# snx2 Sorting nexin-2, Xenopus tropicalis

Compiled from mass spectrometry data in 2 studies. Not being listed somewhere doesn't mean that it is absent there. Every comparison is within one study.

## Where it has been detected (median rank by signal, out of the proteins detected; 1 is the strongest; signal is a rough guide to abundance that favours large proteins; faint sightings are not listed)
toe tip with claw; rank 1000 of 2100 (1 study)
toe tip; rank 1100 of 2300 (1 study)
back skin; rank 1300 of 2100 (1 study)
embryo; rank 1300 of 1900 (1 study)